## BCAL0789 DUF4440 domain-containing protein, Burkholderia cenocepacia

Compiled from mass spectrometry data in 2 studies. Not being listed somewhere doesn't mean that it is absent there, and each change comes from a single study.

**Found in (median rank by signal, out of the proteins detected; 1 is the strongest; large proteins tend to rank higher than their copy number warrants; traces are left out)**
- cultured cells	rank 1300 of 2200 (2 studies, 1200 to 1400)

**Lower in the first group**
- pglL deletion vs wild type [Burkholderia cenocepacia K56-2 whole cells grown in LB]: 1.9× (n=5)
- OGC deletion vs wild type [Burkholderia cenocepacia K56-2 whole cells grown in LB]: 1.9× (n=5)
- pglL and OGC double deletion vs wild type [Burkholderia cenocepacia K56-2 whole cells grown in LB]: 1.8× (n=5)